Title: Mus musculus Fbxw7, F-box/WD repeat-containing protein 7

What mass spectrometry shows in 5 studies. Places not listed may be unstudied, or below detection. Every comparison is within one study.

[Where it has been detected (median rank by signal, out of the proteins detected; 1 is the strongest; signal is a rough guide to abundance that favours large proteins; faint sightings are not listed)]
round spermatids; rank 1700 of 7000 (1 study)
spermatogonia; rank 2200 of 7300 (1 study)
primary neurons; rank 5500 of 9200 (1 study)

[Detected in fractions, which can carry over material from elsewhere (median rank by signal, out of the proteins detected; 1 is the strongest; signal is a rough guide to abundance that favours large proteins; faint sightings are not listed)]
brain microvessels, microvascular fragments; rank 2600 of 9100 (1 study)

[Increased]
primary B cells from mouse lymph nodes | activated vs naive | quantified only in Activated control (n=3)
B cells purified from lymph nodes of adult C57BL/6 mice | anti-CD40 + IL-4 (40 h) vs naive | quantified only in CD40 + IL-4 (n=3)
B cells purified from lymph nodes of adult C57BL/6 mice | anti-IgM + anti-CD40 + IL-4 (40 h) vs naive | quantified only in IgM + CD40 + IL-4 (n=3)
sorted male germ cells from mouse testis | zygotene vs leptotene spermatocytes | quantified only in Zygotene (n=3)

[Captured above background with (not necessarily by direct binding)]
anti-KLF5 and control IgG immunoprecipitations from mouse E14 embryonic stem cells | KLF5 antibody pull-down vs IgG control | quantified only in ESC KLF5 (n=3)
anti-KLF5 and control IgG immunoprecipitations from mouse trophoblast stem cells | KLF5 antibody pull-down vs IgG control | quantified only in TSC KLF5 (n=3)